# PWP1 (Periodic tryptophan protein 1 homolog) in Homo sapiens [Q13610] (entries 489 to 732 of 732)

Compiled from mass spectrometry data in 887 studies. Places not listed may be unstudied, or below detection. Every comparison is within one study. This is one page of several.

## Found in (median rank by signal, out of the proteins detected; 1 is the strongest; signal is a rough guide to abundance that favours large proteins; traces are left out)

- KMS-34 cells; no. 3100 of 4700 (1 study)
- peripheral blood mononuclear cells; no. 3500 of 5900 (3 studies, 3200 to 3900)
- Panc 10.05 cells; no. 3300 of 5500 (1 study)
- LPS141 cells; no. 3700 of 6600 (1 study)
- SK-N-SH cells (Homo sapiens with Severe acute respiratory syndrome coronavirus 2); no. 3100 of 4600 (1 study)
- OVSAHO cells; no. 3200 of 5000 (1 study)
- KM12L4a cells; no. 3500 of 5600 (1 study)
- LX-2 cells; no. 4000 of 7300 (2 studies, 2900 to 5100)
- BT40 cells; no. 3200 of 4600 (1 study)
- BT-474 cells; no. 3700 of 6100 (3 studies, 2600 to 4100)
- primary hepatocytes; no. 3400 of 5400 (2 studies, 3000 to 3900)
- liver metastasis; no. 4000 of 7000 (1 study)
- blastocyst; no. 3600 of 5800 (1 study)
- skeletal muscle; no. 3400 of 5100 (1 study)
- breast tumor; no. 3300 of 4900 (3 studies, 2200 to 3800)
- left ventricle; no. 3900 of 6700 (2 studies, 3800 to 4100)
- metastatic pancreatic ductal adenocarcinoma tumor; no. 4000 of 7000 (1 study)
- colon; no. 3700 of 5800 (2 studies, 3000 to 4300)
- AML blasts; no. 3400 of 5000 (1 study)
- iPSC-derived midbrain dopaminergic neurons; no. 4000 of 6800 (2 studies, 3600 to 4400)
- pancreatic islets; no. 3700 of 5800 (2 studies, 2800 to 4600)
- KCNR cells; no. 4600 of 8700 (1 study)
- prostate cancer organoids; no. 4200 of 7100 (1 study)
- jejunal enteroids; no. 4100 of 6700 (1 study)
- DKFZ-BT66 cells; no. 3800 of 5700 (1 study)
- esophagus; no. 3900 of 5900 (2 studies, 3800 to 4000)
- liver spheroids; no. 3900 of 5900 (1 study)
- soleus muscle; no. 3900 of 5800 (1 study)
- THP-1 macrophages (Homo sapiens with Vaccinia virus); no. 4300 of 7200 (1 study)
- iPSC-derived neuronal cells; no. 4500 of 7600 (1 study)
- melanoma; no. 4400 of 7400 (2 studies, 4100 to 4700)
- thoracic aorta; no. 4200 of 6800 (1 study)
- breast; no. 4300 of 6600 (2 studies, 3600 to 4900)
- cardiac organoids; no. 4300 of 6600 (1 study)
- pancreatic neuroendocrine neoplasm; no. 4400 of 7000 (1 study)
- cultured breast cell line; no. 4500 of 6900 (1 study)
- adrenal gland; no. 4300 of 6300 (1 study)
- jejunal mucosa; no. 4400 of 6400 (1 study)
- kidney tubulointerstitium; no. 4800 of 6800 (1 study)
- prefrontal cortex; no. 5300 of 8500 (1 study)

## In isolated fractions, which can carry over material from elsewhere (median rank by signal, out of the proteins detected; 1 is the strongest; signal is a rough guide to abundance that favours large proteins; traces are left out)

- HEK293T cells, microsomes; no. 560 of 6400 (1 study)
- Huh7 cells, polysomes (Homo sapiens with Poliovirus); no. 260 of 990 (1 study)
- Huh7 cells, polysomes (Homo sapiens with Zika virus); no. 260 of 960 (1 study)
- foreskin fibroblasts, nucleus; no. 610 of 4500 (1 study)
- HEK293 cells, chromatin; no. 620 of 4500 (1 study)
- U2OS cells, microtubule-enriched residue; no. 500 of 2800 (1 study)
- HEK293 cells, polysome fractions 9-10; no. 580 of 2900 (1 study)
- Huh7 cells, nucleus; no. 740 of 4200 (1 study)
- K562 cells, NP-40-soluble fraction; no. 910 of 5400 (1 study)
- HEK293 cells, Sarkosyl-soluble fraction; no. 730 of 3300 (1 study)
- HEK293 cells, polysome fractions 11-20; no. 680 of 2300 (1 study)
- fibroblasts, nucleus; no. 1300 of 6600 (1 study)
- virions (Zaire ebolavirus with Homo sapiens); no. 890 of 3300 (1 study)
- fibroblasts, nucleus (Homo sapiens with Murine respirovirus); no. 1300 of 6600 (1 study)
- SW480 cells, culture medium; no. 1100 of 5100 (1 study)
- U2OS cells, chromatin; no. 960 of 3600 (2 studies, 890 to 1000)
- HEK293 cells, nucleoplasm; no. 1000 of 4000 (1 study)
- brain microvascular endothelial cells, extracellular vesicles; no. 860 of 2900 (1 study)
- HEK293 cells, cytosol; no. 1000 of 3500 (1 study)
- MDA-MB-231 cells, nucleus; no. 1200 of 4600 (1 study)
- LS1034 cells, culture medium; no. 1400 of 5700 (1 study)
- HEK293F cells, nucleus; no. 1300 of 5100 (1 study)
- iPSC-derived cardiac fibroblast matrix, decellularized extracellular matrix; no. 1400 of 5700 (1 study)
- engineered vascular tissue, ECM-enriched extract (guanidine); no. 1700 of 7800 (1 study)
- fibroblasts, cytosol (Homo sapiens with Murine respirovirus); no. 1600 of 5900 (1 study)
- fibroblasts, cytosol; no. 1600 of 6100 (1 study)
- IMR-90 cells, insoluble fraction; no. 1800 of 7300 (1 study)

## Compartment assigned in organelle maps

- nucleus; U2OS cells, NCI-H1975 cells, NCI-H727 cells, Flp-In 293 cells, HEK293 cells, HCT116 cells, CFBE41o- cells

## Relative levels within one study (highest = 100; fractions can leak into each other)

- liver sinusoidal endothelial cells 100, hepatic stellate cells 80, Kupffer cells 9, hepatocytes 5
- PLB-985 cells 100, KG-1 cells 93, SIG-M5 cells 92, Kasumi-1 cells 90, down to MM1 cells 30
- G-361 cells 100, SK-MEL-3 cells 80, A375 cells 52, SH-4 cells 47, down to SK-MEL-1 cells 24
- KYSE-270 cells 100, SU.86.86 cells 71, COR-L24 cells 42, TT cells 35
- HLE cells 100, HLF cells 100, PLC/PRF/5 cells 76, HuH-1 cells 71, down to SNU-387 cells 27
- BLM cells 100, Jurkat cells 59, SK-MEL-2 cells 50, NCI-H1975 cells 49, down to SK-MEL-147 cells 39
- MIA PaCa-2 cells 100, PANC-1 cells 70, AsPC-1 cells 68, SW1990 cells 28, down to Panc 10.05 cells 23
- HLE cells 100, HLF cells 99, PLC/PRF/5 cells 76, HuH-1 cells 71, down to SNU-387 cells 27
- NCI-H23 cells culture medium 100, NCI-H1975 cells culture medium 60, NCI-H1437 cells culture medium 48
- GIN28 cells 100, GIN8 cells 76, astrocytes 69, GIN31 cells 35
- JHOC-5 cells 100, ES-2 cells 67, NIH:OVCAR-3 cells 60, SK-OV-3 cells 51, down to CaOV3 cells 14
- fractions of HEK293T cells: microsomes 100, whole 30, REEP5-positive ER membrane vesicles 22
- fractions of HEK293T cells: microsomes 100, SEC61b-positive ER membrane vesicles 41, whole 30
- fractions of MDA-MB-231 cells: large extracellular vesicles 100, small extracellular vesicles 31, blebbisomes 21, motile vesicles 14

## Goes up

- human BT-549 breast cancer cells vs human MCF-10A breast epithelial cells; BT-549 triple-negative breast cancer cells vs non-tumorigenic MCF-10A cells: 2.6x (n=9)
- human H9 embryonic stem cells grown on Matrigel after passage on mouse feeder fibroblasts; DAP5 shRNA knockdown vs non-targeting shRNA: 1.8x (n=4)
- cytoplasmic fraction of primary human foreskin fibroblasts; HSV-1 RF (3 h) vs mock: 1.6x (n=3)
- human Flp-In T-REx HEK293 cells inducibly expressing V5-FLAG-tagged GCase or empty vector; E326K GCase overexpression vs empty vector: 1.3x (n=2)
- human HEK293 Flp-In T-REx cells; ATP5MG-tFT expression vs no fusion protein: quantified only in ATP5MG-tFT (n=4)
- polysomes isolated from human Huh7 cells; poliovirus (3 h) vs mock: 1.6x (n=3)
- human NGN3-inducible iPSC-derived neurons (NGN3m line) differentiated in culture; day 5 vs day 3 of doxycycline-induced NGN3 differentiation: 1.6x (n=3)
- human Ff-I01 iPSCs differentiated into hepatocyte-like cells in 2D culture; day 7 of differentiation vs day 0 iPSCs: 1.5x (n=3)
- liver tissue from patients with hepatocellular carcinoma; hepatocellular carcinoma tumor vs adjacent non-tumor tissue: 1.8x (n=124)
- human MCF-7 breast cancer cells FACS-sorted from 3D spheroids; co-culture with neural progenitor cells vs spheroids alone: 1.4x (n=4)
- human induced pluripotent stem cell-derived retinal pigment epithelium monolayers; 12 h after enzymatic dissociation vs undissociated monolayer: 1.6x (n=3)
- human induced pluripotent stem cell-derived retinal pigment epithelium monolayers; 48 h after enzymatic dissociation vs undissociated monolayer: 2.2x (n=3)
- human U-2 OS osteosarcoma cells; 32 °C vs 37 °C in non-silencing control cells: 1.6x (n=4)
- human U-2 OS osteosarcoma cells; 32 °C vs 37 °C in CPSF6 knockdown cells: 1.6x (n=4)
- human UM-Chor1 chordoma cells expressing Cas9; TBXT-inhibiting DARPin D4 vs control DARPin E3_5, both with non-targeting sgRNA: 1.6x (n=3)
- human WERI-RB1 retinoblastoma cells; etoposide-resistant WERI-ETOR vs parental WERI-RB1: 1.6x (n=5)

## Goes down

- human 22Rv1 prostate cancer cells; PeS-9 (4 µM, 48 h) vs DMSO vehicle: 1.6x (n=3)
- extracellular vesicles isolated from human amniotic fluid; term vs second trimester gestation: 3.1x (n=6)
- chronically stimulated human primary CD8+ T cells expanded in culture; TWS119 (7 µmol/L) vs DMSO: 3x (n=3)
- human cerebral organoids derived from stem cells; day 25 vs day 0 of differentiation: 1.5x (n=4)
- human cerebral organoids derived from stem cells; day 43 vs day 0 of differentiation: 1.6x (n=4)
- human cerebral organoids derived from stem cells; day 70 vs day 0 of differentiation: 1.9x (n=4)
- human cerebral organoids derived from stem cells; day 120 vs day 0 of differentiation: 1.9x (n=4)
- 10-week cortical organoids differentiated from human induced pluripotent stem cells vs human induced pluripotent stem cells (UCLiOO017-A-1 line); cortical organoids (IDMA medium) vs undifferentiated iPSCs: 5.4x (n=3)
- 10-week cortical organoids differentiated from human induced pluripotent stem cells vs human induced pluripotent stem cells (UCLiOO017-A-1 line); cortical organoids (BrainPhys medium) vs undifferentiated iPSCs: 6.5x (n=3)
- cultured human cells; FBL knockdown vs scrambled control, 96 h: 1.3x (n=3)
- normal human dermal fibroblasts cultured in vitro; conversion into adipocyte-like cells vs non-converted fibroblasts: 5.5x (n=6)
- human neural stem cells differentiated in culture for 14 days vs human neural stem cells in culture; 14 days of differentiation (PBS) vs undifferentiated: 1.6x (n=3)
- embryoid bodies differentiated from human hi12 iPSCs vs human hi12 induced pluripotent stem cells; embryoid bodies vs iPSCs: 1.3x (n=3)
- nuclear fraction of primary human foreskin fibroblasts; HSV-1 RF (3 h) vs mock: 2.6x (n=3)
- human GSC456 glioblastoma stem cells; YRDC knockdown vs control knockdown, both in high threonine medium: 1.4x (n=4)
- human HCT116 cells; indisulam (24 h) vs DMSO: 1.6x (n=6)
- urea-soluble insoluble fraction of human HEK293 cells transfected with huntingtin exon 1 constructs; Httex1 72Q vs Httex1 16Q: 1.8x (n=3)
- human induced pluripotent stem cells undergoing hepatogenic differentiation; day 12 of hepatogenic differentiation vs day 0 undifferentiated: 2.4x (n=4)
- human induced pluripotent stem cells undergoing hepatogenic differentiation; day 12 of HC3X differentiation vs day 0 undifferentiated: 2.9x (n=4)
- human induced pluripotent stem cells undergoing hepatogenic differentiation; day 20 of HC3X differentiation vs day 0 undifferentiated: 5.2x (n=4)
- 3D spheroids of primary human hepatocytes; serum-free substitute vs fetal bovine serum at seeding, 2 weeks culture: quantified only in FBS week 2 (n=4)
- human Huh7.5 hepatoma cells transduced with lentivirus; dengue virus 2 infection vs mock, in empty-vector control cells: 1.6x (n=5)
- human imBMEP-A immortalized bone marrow erythroid progenitor cells; day 7 vs day 0 of differentiation: 4.6x (n=8)
- induced hepatocytes differentiated from human iPSCs in culture vs human induced pluripotent stem cells; induced hepatocytes vs iPSCs, both control: 2.6x (n=5)
- human hiPSC-derived Ngn2-induced neurons vs human hiPSCs; Ngn2-induced neurons (18 days) vs hiPSCs: 2.7x (n=2)
- H9 human embryonic stem cells differentiating into induced neurons by NGN2 induction; day 1 vs day 0 of neuronal differentiation: 1.8x (n=2)
- H9 human embryonic stem cells differentiating into induced neurons by NGN2 induction; day 2 vs day 0 of neuronal differentiation: 2.2x (n=2)
- H9 human embryonic stem cells differentiating into induced neurons by NGN2 induction; day 4 vs day 0 of neuronal differentiation: 2.6x (n=2)
- H9 human embryonic stem cells differentiating into induced neurons by NGN2 induction; day 6 vs day 0 of neuronal differentiation: 3.4x (n=2); this study has 3 more such comparisons
- human iPSC-derived NGN2-induced glial-free excitatory neurons (igNeurons) differentiated from iPSCs; day 40 neurons vs undifferentiated iPSCs: 18x (n=3)
- human iPSC-derived cells carrying doxycycline-inducible NGN2, cultured feeder-free; day 7 of neuronal induction vs undifferentiated iPSCs: 1.7x (n=3)
- human iPSC-derived cells carrying doxycycline-inducible NGN2, cultured feeder-free; day 14 of neuronal induction vs undifferentiated iPSCs: 2x (n=3)
- human iPSC-derived cardiomyocytes; day 60 vs day 5 of maturation, wild type: 4.4x (n=3)
- human iPSC-derived cardiomyocytes; day 60 vs day 5 of maturation, cTnC D65A mutant: 2.2x (n=3)
- human induced pluripotent stem cells differentiated into keratinocytes in culture; day 17 of differentiation vs day 0: 2.3x (n=5)
- human KOLF2.1J iPSCs differentiated into neurons in culture; day 10 of neuronal differentiation vs undifferentiated iPSCs: 1.6x (n=5)
- human KOLF2.1J iPSCs differentiated into neurons in culture; day 14 of neuronal differentiation vs undifferentiated iPSCs: 1.9x (n=5)
- human KOLF2.1J iPSCs differentiated into neurons in culture; day 21 of neuronal differentiation vs undifferentiated iPSCs: 2.1x (n=5)
- human KOLF2.1J iPSCs differentiated into neurons in culture; day 28 of neuronal differentiation vs undifferentiated iPSCs: 1.8x (n=5)
- human NGN3-inducible iPSC-derived neurons (NGN3m line) differentiated in culture; day 3 vs day 0 of doxycycline-induced NGN3 differentiation: 1.7x (n=3)
- human Ff-I01 iPSCs differentiated into hepatocyte-like cells in 2D culture; day 17 of differentiation vs day 0 iPSCs: 1.4x (n=2)
- human Ff-I01 iPSCs differentiated into hepatocyte-like cells in 2D culture; day 21 of differentiation vs day 0 iPSCs: 1.5x (n=3)
- human K029A melanoma cells; chronic BRAF-inhibitor resistant vs parental, both DMSO-treated: 1.4x (n=3)
- human K562 cells with SNORD127 gene inactivated; PMA vs untreated, in SNORD127-inactivated cells: 1.6x (n=3)
- human K562 cells with SNORD98 gene inactivated; PMA vs untreated, in SNORD98-inactivated cells: 1.5x (n=4)
- lysosomes isolated by Lyso-IP from human K562 CRISPRi cells (total lysosomal extract); ATP6V1E1 knockdown vs non-targeting control: 1.8x (n=3)
- immortalized human KM155C25 skeletal muscle satellite cells; differentiation day 3 (72 h) vs proliferating myoblasts (day -1): 1.4x (n=3)
- immortalized human KM155C25 skeletal muscle satellite cells; differentiation day 4 (96 h) vs proliferating myoblasts (day -1): 1.6x (n=3)
- human LUHMES cells differentiated towards neurons in culture; day 15 of differentiation vs day 0, wild type: 2.9x (n=3)
- human MDA-MB-231 breast cancer cells; palbociclib (7 days) vs DMSO, in serum-containing medium: 1.7x (n=2)
- human MDA-MB-231 breast cancer cells; palbociclib (7 days) vs DMSO, serum-free medium for the last 24 h: 1.5x (n=3)
- human MDA-MB-231 breast cancer cells; actinomycin D (18 h) vs untreated: quantified only in untreated (n=5)
- human MDA-MB-231 breast cancer cells; BMH-21 (18 h) vs untreated: 2.1x (n=5)
- human MDA-MB-231 triple-negative breast cancer cells; radioresistant vs parental (radiosensitive): 2x (n=3)
- neural progenitor cells differentiated from human induced pluripotent stem cells vs human induced pluripotent stem cells; neural progenitor cells vs pluripotent stem cells: 1.7x (n=6)
- human PaTu-8902 pancreatic cancer cells; 5 uM brequinar (24 h) vs DMSO: 1.9x (n=3)
- human PaTu-8902 pancreatic cancer cells; 500 nM brequinar (7 days) vs DMSO: 1.8x (n=3)
- human PaTu-8902 pancreatic cancer cells; 5 uM brequinar (7 days) vs DMSO: 2.9x (n=3)
- human PaTu-8988T pancreatic cancer cells; 5 uM brequinar (24 h) vs DMSO: 2x (n=3)
- human RD embryonal rhabdomyosarcoma cells; STAU1 knockdown vs control: 1.6x (n=3)
- human ReNcell neural stem cells differentiated into neurons; day 3 vs day 0 of neuronal induction, 2D culture: 1.4x (n=2)
- human ReNcell neural stem cells differentiated into neurons; day 8 vs day 0 of neuronal induction, 2D culture: 1.6x (n=2)
- human ReNcell neural stem cells differentiated into neurons; day 18 vs day 0 of neuronal induction, 2D culture: 1.4x (n=2)
- human ReNcell neural stem cells differentiated into neurons; day 3 vs day 0 of neuronal induction, 3D culture: 1.6x (n=2); this study has 2 more such comparisons
- human SW620 colorectal cancer cells; oxaliplatin vs untreated, both with OGT knockdown: quantified only in siOGT (n=3)
- human SW620 colorectal adenocarcinoma cells vs human SW480 colorectal adenocarcinoma cells; SW620 vs SW480 cells: 1.3x (n=3)
- human U1 promonocytic cells latently infected with HIV-1; DON vs untreated: 1.7x (n=3)
- human U1 promonocytic cells latently infected with HIV-1; DON plus prostratin vs untreated: 1.8x (n=3)

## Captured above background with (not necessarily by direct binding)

- anti-p62 immunoprecipitates from human A549 cells vs IgG control immunoprecipitates from human A549 cells; p62 pull-down vs IgG control, untreated cells: 3.2x (n=4)
- His-tag pull-downs from cultured human cells; His-VAPA pull-down vs His-GFP alone: 2x (n=4)
- nuclear extract pull-downs from human diffuse midline glioma cells; CBX2 pull-down vs parental control: quantified only in CBX2 wild-type (n=3)
- tagged-bait pull-downs from human Flp-In T-REx 293 cells; ADAR1 p110 wild-type bait vs GFP control bait, no interferon: 540x (n=3)
- tagged-bait pull-downs from human Flp-In T-REx 293 cells; ADAR1 p150 wild-type bait vs GFP control bait, no interferon: 180x (n=2)
- tagged-bait pull-downs from human Flp-In T-REx 293 cells; ADAR1 p110 wild-type bait vs GFP control bait, interferon treated: 190x (n=3)
- tagged-bait pull-downs from human Flp-In T-REx 293 cells; ADAR1 p150 wild-type bait vs GFP control bait, interferon treated: 62x (n=3)
- anti-IGF2BP3 or control IgG immunoprecipitates from human HCT116 cells; anti-IGF2BP3 pull-down vs control IgG, DMSO vehicle: 21x (n=3)
- anti-IGF2BP3 or control IgG immunoprecipitates from human HCT116 cells; anti-IGF2BP3 pull-down vs control IgG, tunicamycin: 25x (n=3)
- anti-IGF2BP3 or control IgG immunoprecipitates from human HCT116 cells; anti-IGF2BP3 pull-down with RNase wash vs control IgG, DMSO vehicle: 30x (n=3)
- anti-GFP pull-downs from human HEK293 cells expressing ZCCHC4-GFP vs anti-GFP pull-downs from human HEK293 cells expressing GFP; ZCCHC4-GFP pull-down vs GFP alone: quantified only in ZCCHC4-GFP (n=6)
- Strep-tag pull-downs from human HEK293 cells; One-STrEP-LGP2 pull-down vs One-STrEP-Cherry pull-down: quantified only in LGP2 bait (n=3)
- StrepTactin pull-downs from human HEK293 Flp-In T-REx cells; wild-type FUBI-eS30-StHA pull-down vs HASt-GFP pull-down: quantified only in FUBI-eS30 WT (n=3)
- StrepTactin pull-downs from human HEK293 Flp-In T-REx cells; G73,74A FUBI-eS30-StHA pull-down vs HASt-GFP pull-down: quantified only in G73,74A mutant (n=3)
- StrepTactin pull-downs from human HEK293 Flp-In T-REx cells; G74V FUBI-eS30-StHA pull-down vs HASt-GFP pull-down: quantified only in G74V mutant (n=3)
- streptavidin pull-downs of biotinylated proteins from human HEK293 Flp-In T-REx cells expressing Myc-UltraID constructs; full-length RNPS1-UltraID vs NLS-UltraID control: quantified only in RNPS1 full-length (n=4)
- GFP-Trap pull-downs from nuclear-enriched extracts of human HEK293 Flp-In T-REx cells; eGFP-FAN1 pull-down vs parental cells without GFP-FAN1: quantified only in eGFP-FAN1 bait (n=4)
- pull-downs with recombinant AMP-Rlig1 from lysates of human HEK293 Rlig1-knockout cells vs pull-downs with beads alone from lysates of human HEK293 Rlig1-knockout cells; AMP-Rlig1 pull-down vs bead control, unstressed cells: 7.5x (n=3)
- pull-downs with recombinant K57A-Rlig1 from lysates of human HEK293 Rlig1-knockout cells vs pull-downs with beads alone from lysates of human HEK293 Rlig1-knockout cells; K57A-Rlig1 pull-down vs bead control, unstressed cells: 5x (n=3)
- pull-downs with recombinant AMP-Rlig1 from lysates of human HEK293 Rlig1-knockout cells vs pull-downs with beads alone from lysates of human HEK293 Rlig1-knockout cells; AMP-Rlig1 pull-down vs bead control, menadione-treated cells: 7.2x (n=3)
- pull-downs with recombinant K57A-Rlig1 from lysates of human HEK293 Rlig1-knockout cells vs pull-downs with beads alone from lysates of human HEK293 Rlig1-knockout cells; K57A-Rlig1 pull-down vs bead control, menadione-treated cells: 4.2x (n=3)
- anti-HA pull-downs from human HEK293 cells; CPOX-HA pull-down vs mock: 2x (n=4)
- anti-GFP co-IPs from human HEK293T cells expressing eGFP-tagged proteins; wild-type eGFP-FUS co-IP vs FLAG-eGFP control co-IP: 4.4x (n=3)
- anti-GFP co-IPs from human HEK293T cells expressing eGFP-tagged proteins; P525L eGFP-FUS co-IP vs FLAG-eGFP control co-IP: 5.4x (n=3)
- Strep pull-downs from human HEK293T cells; Strep-Nsp8 (with Nsp7) pull-down vs mock-transfected control pull-down: quantified only in Strep-Nsp8 with Nsp7 (n=3)
- anti-FLAG pull-downs from human HEK293T cells transfected with N-terminal Strep-Flag-tagged constructs; CEP70 CC1-2 fragment pull-down vs RAF1 control pull-down: 18x (n=6)
- anti-FLAG pull-downs from human HEK293T cells; FLAG-SpCas9 wild type pull-down vs FLAG empty vector: quantified only in Cas9 WT (n=3)
- anti-FLAG pull-downs from human HEK293T cells; FLAG-SpCas9 EAAE mutant pull-down vs FLAG empty vector: quantified only in Cas9 EAAE (n=2)
- anti-dsRNA antibody pull-downs from RNase T1-treated human HEK293T cell lysate; K1 anti-dsRNA antibody pull-down vs control, after RNase T1 treatment: 4.6x (n=4)
- anti-HA pull-downs from human Huh7.5 hepatoma cells; HA-tagged IGF2BP2 pull-down vs empty-vector control pull-down, mock-infected: quantified only in IGF2BP2 mock (n=5)
- anti-HA pull-downs from human Huh7.5 hepatoma cells; HA-tagged IGF2BP2 pull-down vs empty-vector control pull-down, Zika virus-infected: quantified only in IGF2BP2 ZIKV (n=5)
- anti-FLAG pull-downs from nuclear extract of human induced pluripotent stem cells; MBD3-3xFLAG pull-down vs untagged control pull-down: quantified only in MBD3-FLAG (n=3)
- His6-tagged bait pull-downs on m-IMAC columns from human MCF-7 cell lysate; His6-Max pull-down vs His6-GFP control pull-down: 3.7x (n=3, technical repeats)
- anti-ARID1A co-immunoprecipitations from human UROtsa urothelial cells; ARID1A antibody pull-down vs IgG control: 28x (n=3)

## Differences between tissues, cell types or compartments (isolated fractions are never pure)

- Homo sapiens; primary adipocytes vs stromal vascular fraction: 1.7x higher (n=7)
- Homo sapiens CD4+ T cells; membrane/organelle fraction vs cytosol, resting cells: 2.2x lower (n=3)
- Homo sapiens cultured cells; nucleus vs cytoplasm in mock-infected cells: 5.6x higher (n=4)
- Homo sapiens foreskin fibroblasts; nuclear vs cytoplasmic fraction, mock-infected: 16x higher (n=3)
- Homo sapiens; HCT116 vs HCT15 cells, both with BSA vehicle: 2x higher (n=6)
- Homo sapiens HEK293F cells; nuclear fraction vs cytoplasmic fraction: 5.5x higher (n=4)
- human HEK293T cells expressing cleavable epitope-tagged REEP5; microsomes vs cell lysate: 3.2x higher (n=3)
- human HEK293T cells expressing cleavable epitope-tagged SEC61b; microsomes vs cell lysate: 3.2x higher (n=3)
- Homo sapiens; hepatic stellate cells vs hepatocytes: 16x higher (n=3)
- Homo sapiens; HLE cells vs PH5CH hepatocytes: 1.9x higher (n=3)
- Homo sapiens; HT-29 cells vs iPSCs: 1.4x lower (n=3)
- extracellular vesicles from conditioned medium of human Jurkat cells; 30,000 g pellet vs 10,000 g pellet: 1.8x lower (n=3)
- Homo sapiens; KURAMOCHI vs NIHOVCAR3 cells: 3.4x lower (n=6)
- Homo sapiens; liver sinusoidal endothelial cells vs hepatocytes: 19x higher (n=3)

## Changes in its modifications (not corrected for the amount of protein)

- K24 acetylation (Q13610): human HAP1 cells; HDAC3 knockout with catalytically inactive HDAC3 vs wild type: 1.3x higher (n=3)
- S485 phosphorylation (Q13610): human cardiac myocytes (HCM) in culture; 10% serum (10 min) vs untreated: 2.6x higher (n=4)
- S485 phosphorylation (Q13610): human primary CD8+ T cells; prostaglandin E2 vs untreated: 2.6x higher (n=5)
- S485 phosphorylation (Q13610): human DLD-1 cells; 10% serum (10 min) vs untreated: 8.7x higher (n=4)
- S485 phosphorylation (Q13610): human HaCaT cells; 10% serum (10 min) vs untreated: 11x higher (n=4)
- S485 phosphorylation (Q13610): human foreskin fibroblast HFF-1 cells; monkeypox virus infection (24 h) vs mock: quantified only in MPXV 24 h (n=5)
- S485 phosphorylation (Q13610): human liver cancer cells; PIM3 overexpression vs control: 1.6x higher (n=3)
- S485 phosphorylation (Q13610): human MDA-MB-231 breast cancer cells; 500 nM HSND80 (4 h) vs DMSO: 1.6x higher (n=4)
- S485 phosphorylation (Q13610): human MIA PaCa-2 cells; 10% serum (10 min) vs untreated: 5x higher (n=4)
- S485 phosphorylation (Q13610): human ML-1 cells; 10% serum (10 min) vs untreated: 2.5x higher (n=4)
- S485 phosphorylation (Q13610): human MM.1S multiple myeloma cells; z-VAD-FMK added to carfilzomib vs carfilzomib alone: 3.5x higher (n=3)
- S485 phosphorylation (Q13610): differentiated human SGBS adipocytes at day 12 vs human SGBS preadipocytes; differentiated adipocytes (solvent) vs preadipocytes: quantified only in preadipocytes (n=4)
- S50 phosphorylation (Q13610): human Jurkat T cells; activation for 15 min vs unstimulated: 4.5x higher (n=3)
- S50 phosphorylation (Q13610): human Jurkat T cells; activation for 6 h vs unstimulated: 5.2x higher (n=3)
- S50 phosphorylation (Q13610): human Jurkat T cells; activation for 18 h vs unstimulated: 3.8x higher (n=3)
- S50 phosphorylation (Q13610): human retinal pigment epithelial cells; USP7 inhibitor (4 h) vs untreated: 1.3x lower (n=2)
- S50 phosphorylation (Q13610): human retinal pigment epithelial cells; okadaic acid vs untreated: 1.5x lower (n=3)
- S50 phosphorylation (Q13610): human RPE-1 retinal pigment epithelial cells; DYRK1A(WT)-SFB overexpression vs parental: 1.7x higher (n=4)
- S50 phosphorylation (Q13610): human RPE-1 retinal pigment epithelial cells; kinase-dead DYRK1A(K188R)-SFB vs wild-type DYRK1A-SFB overexpression: 1.8x lower (n=4)
- S50 phosphorylation (Q13610): differentiated human SGBS adipocytes at day 12 vs human SGBS preadipocytes; differentiated adipocytes (solvent) vs preadipocytes: 3.5x lower (n=4)
- S57 phosphorylation (Q13610): human foreskin fibroblast HFF-1 cells; monkeypox virus infection (24 h) vs mock: quantified only in MPXV 24 h (n=5)
- S57 phosphorylation (Q13610): human retinal pigment epithelial cells; okadaic acid vs untreated: 1.4x lower (n=3)
- S57 phosphorylation (Q13610): human RPE-1 retinal pigment epithelial cells; kinase-dead DYRK1A(K188R)-SFB vs wild-type DYRK1A-SFB overexpression: 1.6x lower (n=4)
- S59 phosphorylation (Q13610): human RPE-1 retinal pigment epithelial cells; DYRK1A(WT)-SFB overexpression vs parental: 1.8x higher (n=4)
- S59 phosphorylation (Q13610): human RPE-1 retinal pigment epithelial cells; kinase-dead DYRK1A(K188R)-SFB vs wild-type DYRK1A-SFB overexpression: 2.1x lower (n=4)
- T55 phosphorylation (Q13610): human retinal pigment epithelial cells; USP7 inhibitor (2 h) vs untreated: 1.3x lower (n=3)
- T55 phosphorylation (Q13610): human retinal pigment epithelial cells; USP7 inhibitor (4 h) vs untreated: 1.5x lower (n=2)
- T55 phosphorylation (Q13610): human retinal pigment epithelial cells; okadaic acid vs untreated: 1.5x lower (n=3)
- T55 phosphorylation (Q13610): human RPE1 epithelial cells; DYRK1B-SFB overexpression (doxycycline, 36 h) vs DYRK1B control line: 2.9x lower (n=2)
- T86 phosphorylation (Q13610): human MIA PaCa-2 pancreatic cancer cells; MRTX1257 (24 h) vs DMSO: 1.4x lower (n=4)